Escherichia coli ymgG, UPF0757 protein YmgG

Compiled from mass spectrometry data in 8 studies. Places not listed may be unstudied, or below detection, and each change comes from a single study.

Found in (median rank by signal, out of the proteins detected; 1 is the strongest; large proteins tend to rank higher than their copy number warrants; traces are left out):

• cultured cells | no. 1300 of 2100 (3 studies, 390 to 1400)
• cultured cells (Escherichia coli with Escherichia virus T7) | no. 1700 of 2700 (1 study)

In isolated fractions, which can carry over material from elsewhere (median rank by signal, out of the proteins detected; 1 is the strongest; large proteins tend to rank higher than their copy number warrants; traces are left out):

• cultured cells, extracellular vesicles | no. 150 of 660 (2 studies, 100 to 190)

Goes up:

• Escherichia coli K-12 cells; editing-deficient IleRS vs wild-type IleRS, both with clpB deletion and valine added: 7-fold (n=4)
• Escherichia coli K-12 cells; editing-deficient IleRS vs wild-type IleRS, both with clpB deletion and norvaline added: 3.5-fold (n=4)
• Escherichia coli K-12 cells; valine added vs no addition, editing-deficient IleRS with clpB deletion: 4.2-fold (n=4)
• Escherichia coli K-12 cells; norvaline added vs no addition, editing-deficient IleRS with clpB deletion: 3.1-fold (n=4); this study has 2 more such comparisons
• Escherichia coli MG1655 cultures grown to mid-log phase; rpoB H526Y mutant vs wild type: 2.5-fold (n=3)

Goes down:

• Escherichia coli ATCC 25922 grown to early stationary phase in Mueller-Hinton broth; nitroxoline-resistant mutant M1 vs wild type: 4.2-fold (n=4)
• Escherichia coli ATCC 25922 grown to early stationary phase in Mueller-Hinton broth; nitroxoline-resistant mutant M7 vs wild type: 1.6-fold (n=4)

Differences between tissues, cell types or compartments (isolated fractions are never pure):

• Escherichia coli cultured cells; outer membrane vesicles vs parent whole bacteria: quantified only in OMVs (n=3)